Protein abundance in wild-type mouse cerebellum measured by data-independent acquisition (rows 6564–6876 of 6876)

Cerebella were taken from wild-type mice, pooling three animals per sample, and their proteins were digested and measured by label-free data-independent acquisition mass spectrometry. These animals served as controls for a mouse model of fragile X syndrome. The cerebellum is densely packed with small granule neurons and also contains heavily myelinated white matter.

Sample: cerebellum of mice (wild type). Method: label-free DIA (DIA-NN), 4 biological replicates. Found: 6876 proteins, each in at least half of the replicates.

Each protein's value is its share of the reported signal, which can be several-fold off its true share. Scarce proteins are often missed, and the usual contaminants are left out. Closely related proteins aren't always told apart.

symbol	description	amount (ppm)	seen_in
Ears2	Nondiscriminating glutamyl-tRNA synthetase EARS2, mitochondrial	3.4	4/4
Plod3	Multifunctional procollagen lysine hydroxylase and glycosyltransferase LH3	3.4	4/4
Tcf12	Transcription factor 12	3.4	4/4
Fmo1	Flavin-containing monooxygenase 1	3.4	4/4
Mphosph10	U3 small nucleolar ribonucleoprotein protein MPP10	3.3	4/4
Sptlc2	Serine palmitoyltransferase 2	3.3	4/4
Ccdc92b	Coiled-coil domain-containing 92B	3.3	4/4
Dus2	tRNA-dihydrouridine(20) synthase [NAD(P)+]-like	3.3	4/4
Tspyl1	Testis-specific Y-encoded-like protein 1	3.3	4/4
Cfh	Complement factor H	3.3	4/4
Triobp	TRIO and F-actin-binding protein	3.3	4/4
Znf771	Zinc finger protein 771	3.3	4/4
Trip4	Activating signal cointegrator 1	3.3	4/4
Taf5l	TAF5-like RNA polymerase II p300/CBP-associated factor-associated factor 65 kDa subunit 5L	3.3	4/4
Ahi1	Jouberin	3.3	4/4
Mettl1	tRNA (guanine-N(7)-)-methyltransferase	3.3	4/4
Atp11a	Phospholipid-transporting ATPase IH	3.3	4/4
Utp3	Something about silencing protein 10	3.3	4/4
Snx25	Sorting nexin-25	3.3	4/4
Nop9	Nucleolar protein 9	3.3	4/4
Exosc3	Exosome complex component RRP40	3.3	4/4
Folh1	Glutamate carboxypeptidase 2	3.3	4/4
Ccnt2	Cyclin-T2	3.3	4/4
Lrrc38	Leucine-rich repeat-containing protein 38	3.2	4/4
Ehmt2	Histone-lysine N-methyltransferase EHMT2	3.2	4/4
Meis2/Meis3/Meis1	Homeobox protein Meis2	3.2	4/4
Tiam2	Rho guanine nucleotide exchange factor TIAM2	3.2	4/4
Tut4	Terminal uridylyltransferase 4	3.2	4/4
Cul7	Cullin-7	3.2	4/4
Fgfr2	Fibroblast growth factor receptor 2	3.2	4/4
mt-Nd2	NADH-ubiquinone oxidoreductase chain 2	3.2	4/4
Paqr6	Membrane progestin receptor delta	3.2	4/4
Atg4c	Cysteine protease ATG4C	3.2	4/4
Pofut1	GDP-fucose protein O-fucosyltransferase 1	3.2	3/4
Rnf112	RING finger protein 112	3.2	4/4
Taf8	Transcription initiation factor TFIID subunit 8	3.2	4/4
Kifc1	Kinesin-like protein KIFC1	3.2	4/4
Znf668	Zinc finger protein 668	3.2	4/4
Wsb2	WD repeat and SOCS box-containing protein 2	3.2	4/4
Helz	Probable helicase with zinc finger domain	3.2	4/4
Hat1	Histone acetyltransferase type B catalytic subunit	3.2	4/4
Ptcd2	Pentatricopeptide repeat-containing protein 2, mitochondrial	3.2	4/4
Kif21b	Kinesin-like protein KIF21B	3.2	4/4
Slc25a24	Mitochondrial adenyl nucleotide antiporter SLC25A24	3.2	4/4
Zfyve16	Zinc finger FYVE domain-containing protein 16	3.1	4/4
Rbl2	Retinoblastoma-like protein 2	3.1	4/4
Ddx28	Probable ATP-dependent RNA helicase DDX28	3.1	4/4
Rfx1	MHC class II regulatory factor RFX1	3.1	4/4
Nol10	Nucleolar protein 10	3.1	4/4
Deptor	DEP domain-containing mTOR-interacting protein	3.1	4/4
Ppp4r3b	Serine/threonine-protein phosphatase 4 regulatory subunit 3B	3.1	4/4
Chst10	Carbohydrate sulfotransferase 10	3.1	4/4
Plekho1	Pleckstrin homology domain-containing family O member 1	3.1	4/4
Capn15	Calpain-15	3.1	4/4
Mfhas1	Malignant fibrous histiocytoma-amplified sequence 1 homolog	3.1	4/4
Slc6a15	Sodium-dependent neutral amino acid transporter B(0)AT2	3.1	4/4
Thg1l	Probable tRNA(His) guanylyltransferase	3.1	4/4
Ascc3	Activating signal cointegrator 1 complex subunit 3	3.1	4/4
Tbc1d19	TBC1 domain family, member 19	3.1	4/4
Eif2d	Eukaryotic translation initiation factor 2D	3.1	4/4
Ankrd27	Ankyrin repeat domain-containing protein 27	3.1	4/4
Rsrp1	Arginine/serine-rich protein 1	3	3/4
Kmt2b	Histone-lysine N-methyltransferase 2B	3	4/4
Klhl4	Kelch-like 4	3	4/4
F2	Prothrombin	3	3/4
Tm9sf1	Transmembrane 9 superfamily member 1	3	4/4
Fam184a	Family with sequence similarity 184, member A	3	3/4
Tut1	Speckle targeted PIP5K1A-regulated poly(A) polymerase	3	4/4
Dysf	Dysferlin	3	4/4
Clcn7	H(+)/Cl(-) exchange transporter 7	3	4/4
Narf	Nuclear prelamin A recognition factor	3	4/4
Pum2	Pumilio homolog 2	3	4/4
Ankrd52	Serine/threonine-protein phosphatase 6 regulatory ankyrin repeat subunit C	3	4/4
Bap1	Ubiquitin carboxyl-terminal hydrolase BAP1	3	4/4
Ccser1	Serine-rich coiled-coil domain-containing protein 1	3	4/4
Hcn3	Potassium/sodium hyperpolarization-activated cyclic nucleotide-gated channel 3	3	4/4
St18	Suppression of tumorigenicity 18 protein	3	4/4
St6galnac4	Alpha-N-acetyl-neuraminyl-2,3-beta-galactosyl-1,3-N-acetyl-galactosaminide alpha-2,6-sialyltransferase	3	4/4
Heatr5a	HEAT repeat-containing protein 5A	3	4/4
Dhx32	Putative pre-mRNA-splicing factor ATP-dependent RNA helicase DHX32	3	4/4
Crocc	Rootletin	2.9	4/4
Urgcp	Up-regulator of cell proliferation	2.9	4/4
Nhsl3	NHS-like protein 3	2.9	4/4
Ino80	Chromatin-remodeling ATPase INO80	2.9	4/4
Garre1	Granule-associated Rac and RHOG effector 1	2.9	4/4
Epc1	Enhancer of polycomb homolog 1	2.9	4/4
Gramd2b	GRAM domain-containing protein 2B	2.9	4/4
Gtdc1	tRNA-queuosine alpha-mannosyltransferase	2.9	4/4
Noc2l	Nucleolar complex protein 2 homolog	2.9	4/4
Zfpm2	Zinc finger protein ZFPM2	2.9	4/4
Tmppe	Transmembrane protein with metallophosphoesterase domain	2.9	4/4
Slc6a7	Sodium-dependent proline transporter	2.9	4/4
Parp12	Protein mono-ADP-ribosyltransferase PARP12	2.9	4/4
Uri1	Unconventional prefoldin RPB5 interactor	2.9	3/4
Tnfrsf21	Tumor necrosis factor receptor superfamily member 21	2.9	4/4
Rps6ka2	Ribosomal protein S6 kinase alpha-2	2.9	4/4
Prmt9	Protein arginine N-methyltransferase 9	2.9	4/4
Irak1	Interleukin-1 receptor-associated kinase 1	2.9	3/4
Tmem169	Transmembrane protein 169	2.9	4/4
Tada2b	Transcriptional adapter	2.9	4/4
Apbb2	Amyloid beta precursor protein binding family B member 2	2.9	4/4
Miga1	Mitoguardin 1	2.9	4/4
Arid4b	AT-rich interactive domain-containing protein 4B	2.8	4/4
Vhl	von Hippel-Lindau disease tumor suppressor	2.8	4/4
Csrp2	Cysteine and glycine-rich protein 2	2.8	4/4
Lrrk2	Leucine-rich repeat serine/threonine-protein kinase 2	2.8	4/4
Micall2	MICAL-like protein 2	2.8	4/4
Rab37	Ras-related protein Rab-37	2.8	4/4
Ing1	Inhibitor of growth protein 1	2.8	4/4
Ptpdc1	Protein tyrosine phosphatase domain-containing protein 1	2.8	4/4
Mast4	Microtubule-associated serine/threonine-protein kinase 4	2.8	4/4
Npr2	Atrial natriuretic peptide receptor 2	2.8	4/4
Ascc1	Activating signal cointegrator 1 complex subunit 1	2.8	4/4
Ankrd12	Ankyrin repeat domain 12	2.8	4/4
Sdsl	Serine dehydratase-like	2.8	4/4
Shc3	SHC-transforming protein 3	2.8	4/4
Spta1	Spectrin alpha chain, erythrocytic 1	2.8	3/4
Col1a2	Collagen alpha-2(I) chain	2.8	4/4
R3hcc1	R3H and coiled-coil domain-containing protein 1	2.8	4/4
Lifr	Leukemia inhibitory factor receptor	2.8	4/4
Hycc1	Hyccin	2.8	4/4
N4bp1	NEDD4-binding protein 1	2.8	4/4
Med12	Mediator of RNA polymerase II transcription subunit 12	2.8	4/4
Zscan26	Zinc finger and SCAN domain-containing protein 26	2.8	4/4
Pabir1	P2R1A-PPP2R2A-interacting phosphatase regulator 1	2.8	4/4
Garem1	GRB2-associated and regulator of MAPK protein	2.8	4/4
Vezf1	Vascular endothelial zinc finger 1	2.8	4/4
Dcaf5	DDB1- and CUL4-associated factor 5	2.7	4/4
Mreg	Melanoregulin	2.7	3/4
Gtf2h1	General transcription factor IIH subunit 1	2.7	4/4
Pcdhga5	Protocadherin gamma A5	2.7	3/4
Tor2a	Torsin-2A	2.7	4/4
Akap6	A kinase (PRKA) anchor protein 6	2.7	4/4
Pnpla7	Patatin-like phospholipase domain-containing protein 7	2.7	4/4
Traf7	E3 ubiquitin-protein ligase TRAF7	2.7	4/4
Fndc3a	Fibronectin type-III domain-containing protein 3A	2.7	4/4
Smc5	Structural maintenance of chromosomes protein 5	2.7	4/4
Mapkbp1	Mitogen-activated protein kinase-binding protein 1	2.7	4/4
Atp11c	Phospholipid-transporting ATPase 11C	2.7	4/4
Sanbr	SANT and BTB domain regulator of class switch recombination	2.7	4/4
Mcrip2	MAPK regulated corepressor interacting protein 2	2.6	4/4
Pold3	DNA polymerase delta subunit 3	2.6	4/4
Zbtb20	Zinc finger and BTB domain-containing protein 20	2.6	4/4
Manba	Beta-mannosidase	2.6	4/4
Trim24	Transcription intermediary factor 1-alpha	2.6	4/4
Yif1a	Protein YIF1A	2.6	4/4
Ddx52	Probable ATP-dependent RNA helicase DDX52	2.6	4/4
Slx4	Structure-specific endonuclease subunit SLX4	2.6	4/4
Shpk	Sedoheptulokinase	2.6	4/4
Flcn	Folliculin	2.6	4/4
Tgfb1i1	Transforming growth factor beta-1-induced transcript 1 protein	2.6	4/4
Pdia5	Protein disulfide-isomerase A5	2.6	4/4
Scap	Sterol regulatory element-binding protein cleavage-activating protein	2.6	4/4
Cdc42bpg	Serine/threonine-protein kinase MRCK gamma	2.6	4/4
Whrn	Whirlin	2.6	4/4
Sik2	Serine/threonine-protein kinase SIK2	2.6	4/4
Gon4l	GON-4-like protein	2.6	4/4
Cpne8	Copine-8	2.6	4/4
Chadl	Chondroadherin-like protein	2.6	4/4
Ica1l	Islet cell autoantigen 1-like protein	2.6	3/4
Rcan3	Calcipressin-3	2.6	4/4
Appbp2	Amyloid protein-binding protein 2	2.5	4/4
Stard3nl	STARD3 N-terminal-like protein	2.5	4/4
Tfdp1	Transcription factor Dp-1	2.5	3/4
Lrrc14	Leucine-rich repeat-containing protein 14	2.5	4/4
Rbm45	RNA-binding protein 45	2.5	4/4
Taf7	Transcription initiation factor TFIID subunit 7	2.5	4/4
Ptprk	Receptor-type tyrosine-protein phosphatase kappa	2.5	4/4
Casp6	Caspase-6	2.5	4/4
Ovca2	Esterase OVCA2	2.5	4/4
Kdm1b	Lysine-specific histone demethylase 1B	2.5	4/4
Tcf20	Transcription factor 20	2.5	4/4
Mcrs1	Microspherule protein 1	2.5	4/4
Tnk2	Activated CDC42 kinase 1	2.5	4/4
Ugdh	UDP-glucose 6-dehydrogenase	2.4	3/4
Homer2	Homer protein homolog 2	2.4	3/4
Nr1d1	Nuclear receptor subfamily 1 group D member 1	2.4	4/4
Ssh3	Protein phosphatase Slingshot homolog 3	2.4	4/4
Mamld1	Mastermind-like domain-containing protein 1	2.4	4/4
Asb1	Ankyrin repeat and SOCS box protein 1	2.4	4/4
Grm5	Metabotropic glutamate receptor 5	2.4	3/4
N4bp3	NEDD4-binding protein 3	2.4	4/4
Sde2	Splicing regulator SDE2	2.4	3/4
Med13	Mediator of RNA polymerase II transcription subunit 13	2.4	4/4
Rrp8	Ribosomal RNA-processing protein 8	2.4	4/4
Prdm8	PR domain zinc finger protein 8	2.4	4/4
Stxbp4	Syntaxin-binding protein 4	2.4	4/4
Eola1	Protein EOLA1	2.3	4/4
Gorab	RAB6-interacting golgin	2.3	4/4
Abhd17c	Alpha/beta hydrolase domain-containing protein 17C	2.3	4/4
Immp1l	Mitochondrial inner membrane protease subunit 1	2.3	3/4
Brix1	Ribosome biogenesis protein BRX1 homolog	2.3	4/4
Prox1	Prospero homeobox protein 1	2.3	4/4
Gpn1	GPN-loop GTPase 1	2.3	3/4
Gkap1	G kinase-anchoring protein 1	2.3	4/4
Dhx57	Putative ATP-dependent RNA helicase DHX57	2.3	4/4
Mak16	Protein MAK16 homolog	2.3	3/4
Trak1	Trafficking kinesin-binding protein 1	2.3	4/4
Kansl3	KAT8 regulatory NSL complex subunit 3	2.3	4/4
Stk11ip	Serine/threonine-protein kinase 11-interacting protein	2.3	4/4
Zmat3	Zinc finger matrin-type protein 3	2.3	4/4
Wdr46	WD repeat-containing protein 46	2.3	4/4
Fbxw5	F-box/WD repeat-containing protein 5	2.3	3/4
Nsmce2	E3 SUMO-protein ligase NSE2	2.2	3/4
Cyp4f14	Leukotriene-B4 omega-hydroxylase 3	2.2	4/4
Abca8b	ABC-type organic anion transporter ABCA8B	2.2	3/4
Poglut2	Protein O-glucosyltransferase 2	2.2	3/4
Map2k5	Dual specificity mitogen-activated protein kinase kinase 5	2.2	4/4
Mkrn1	E3 ubiquitin-protein ligase makorin-1	2.2	4/4
Utp4	U3 small nucleolar RNA-associated protein 4 homolog	2.2	4/4
Gstm4	Glutathione S-transferase Mu 4	2.2	4/4
Kmt5b	Histone-lysine N-methyltransferase KMT5B	2.1	4/4
Cul9	Cullin-9	2.1	3/4
Tmem237	Transmembrane protein 237	2.1	4/4
Tyw1	S-adenosyl-L-methionine-dependent tRNA 4-demethylwyosine synthase TYW1	2.1	3/4
Utp15	U3 small nucleolar RNA-associated protein 15 homolog	2.1	4/4
Sowahc	Ankyrin repeat domain-containing protein SOWAHC	2.1	3/4
Ddx51	ATP-dependent RNA helicase DDX51	2.1	4/4
Mdm4	Protein Mdm4	2.1	4/4
Tbc1d1	TBC1 domain family member 1	2.1	4/4
Fbxl4	F-box/LRR-repeat protein 4	2.1	4/4
Tnrc6c	Trinucleotide repeat-containing gene 6C protein	2.1	4/4
Retreg1	Reticulophagy regulator 1	2.1	4/4
Tns2	Tensin-2	2.1	3/4
Rc3h2	Roquin-2	2.1	4/4
Phlpp2	PH domain leucine-rich repeat-containing protein phosphatase 2	2.1	4/4
Lrrn2	Leucine-rich repeat protein 2, neuronal	2	4/4
Cmss1	Protein CMSS1	2	3/4
Rai1	Retinoic acid-induced protein 1	2	4/4
Ddx49	Probable ATP-dependent RNA helicase DDX49	2	4/4
Srfbp1	Serum response factor-binding protein 1	2	4/4
Tnrc6a	Trinucleotide repeat-containing gene 6A protein	2	4/4
Gbp9	Guanylate-binding protein 9	2	3/4
Islr	Immunoglobulin superfamily containing leucine-rich repeat protein	2	4/4
Smn1	Survival motor neuron protein	2	4/4
Pias3	E3 SUMO-protein ligase PIAS3	1.9	4/4
Lpcat2	Lysophosphatidylcholine acyltransferase 2	1.9	4/4
Armcx4	Armadillo repeat-containing, X-linked 4	1.9	4/4
Osbpl3	Oxysterol-binding protein-related protein 3	1.9	4/4
Wnk3	Serine/threonine-protein kinase WNK3	1.9	4/4
Pcdhgb7	Protocadherin gamma B7	1.9	4/4
Btrc	F-box/WD repeat-containing protein 1A	1.9	4/4
Ngef	Ephexin-1	1.9	3/4
Plce1	1-phosphatidylinositol 4,5-bisphosphate phosphodiesterase epsilon-1	1.8	3/4
Pcnx3	Pecanex-like protein 3	1.8	4/4
Lztr1	Leucine-zipper-like transcriptional regulator 1	1.8	4/4
Ighg1	Ig gamma-1 chain C region, membrane-bound form	1.8	2/4
Rfc3	Replication factor C subunit 3	1.8	4/4
Depdc5	GATOR1 complex protein DEPDC5	1.7	4/4
Zfp644	Zinc finger protein 644	1.7	4/4
Aoc3	Amine oxidase [copper-containing] 3	1.7	4/4
Mapk4	Mitogen-activated protein kinase 4	1.7	3/4
Sgsm3	Small G protein signaling modulator 3	1.7	3/4
Txlng	Gamma-taxilin	1.7	4/4
Sall2	Sal-like protein 2	1.7	3/4
Pno1	RNA-binding protein PNO1	1.6	4/4
Mfsd3	Major facilitator superfamily domain-containing protein 3	1.6	3/4
Lrp11	Low-density lipoprotein receptor-related protein 11	1.6	4/4
Thra	Thyroid hormone receptor alpha	1.6	4/4
Rbm19	Probable RNA-binding protein 19	1.6	3/4
Zbtb38	CtBP-interacting BTB zinc finger protein	1.6	4/4
Ift172	Intraflagellar transport protein 172 homolog	1.6	4/4
Stk32c	Serine/threonine-protein kinase 32C	1.6	4/4
Adra2a	Alpha-2A adrenergic receptor	1.6	4/4
Cdk4	Cyclin-dependent kinase 4	1.6	4/4
Mon1a	Vacuolar fusion protein MON1 homolog A	1.6	3/4
Uaca	Uveal autoantigen with coiled-coil domains and ankyrin repeats	1.6	4/4
Ptpn6	Tyrosine-protein phosphatase non-receptor type 6	1.6	4/4
Bnip2	BCL2/adenovirus E1B 19 kDa protein-interacting protein 2	1.6	3/4
Slx4ip	Protein SLX4IP	1.6	2/4
Urb1	Nucleolar pre-ribosomal-associated protein 1	1.5	4/4
Arel1	Apoptosis-resistant E3 ubiquitin protein ligase 1	1.5	3/4
Nectin2	Nectin-2	1.5	3/4
Znf330	Zinc finger protein 330	1.5	3/4
Tram1l1	Translocating chain-associated membrane protein 1-like 1	1.5	4/4
Dera	Deoxyribose-phosphate aldolase	1.5	4/4
Dock5	Dedicator of cytokinesis protein 5	1.4	4/4
Th	Tyrosine 3-monooxygenase	1.4	4/4
Ddr1	Epithelial discoidin domain-containing receptor 1	1.4	4/4
Stap2	Signal-transducing adaptor protein 2	1.4	4/4
Znf260	Zinc finger protein 260	1.4	4/4
St3gal3	CMP-N-acetylneuraminate-beta-1,4-galactoside alpha-2,3-sialyltransferase	1.4	2/4
Tmem131	Transmembrane protein 131	1.4	4/4
Kptn	KICSTOR complex protein kaptin	1.4	4/4
Nwd1	NACHT domain- and WD repeat-containing protein 1	1.4	2/4
Mthfr	Methylenetetrahydrofolate reductase (NADPH)	1.3	3/4
St7	Suppressor of tumorigenicity 7 protein	1.3	4/4
Pcyt1b	Choline-phosphate cytidylyltransferase B	1.3	4/4
Tgs1	Trimethylguanosine synthase	1.3	3/4
Mettl15	12S rRNA N(4)-cytidine methyltransferase METTL15	1.3	3/4
Begain	Brain-enriched guanylate kinase-associated protein	1.3	4/4
Dicer1	Endoribonuclease Dicer	1.3	4/4
Nos3	Nitric oxide synthase 3	1.2	4/4
Grm8	Metabotropic glutamate receptor 8	1.2	3/4
Tradd	Tumor necrosis factor receptor type 1-associated DEATH domain protein	1.2	3/4
Lats1	Serine/threonine-protein kinase LATS1	1.2	4/4
Trim65	E3 ubiquitin-protein ligase TRIM65	1.2	4/4
Akap13	A-kinase anchor protein 13	1.1	4/4
Daglb	Diacylglycerol lipase-beta	1.1	3/4
Hirip3	HIRA-interacting protein 3	1.1	4/4
P2rx4	P2X purinoceptor 4	1	3/4
Klhdc4	Kelch domain-containing protein 4	1	4/4
Krt18	Keratin, type I cytoskeletal 18	0.99	2/4
Actr5	Actin-related protein 5	0.94	3/4
Iftap	Intraflagellar transport-associated protein	0.78	2/4
Ssh1	Protein phosphatase Slingshot homolog 1	0.78	3/4
Fdft1	Squalene synthase	0.74	3/4
Smyd5	Protein-lysine N-trimethyltransferase SMYD5	0.66	2/4
Znf740	Zinc finger protein 740	0.65	2/4
Tbc1d20	TBC1 domain family member 20	0.62	4/4
Cfap157	Cilia- and flagella-associated protein 157	0.58	2/4
Camkv	CaM kinase-like vesicle-associated protein	0.29	2/4
Xpc	DNA repair protein complementing XP-C cells homolog	0.22	2/4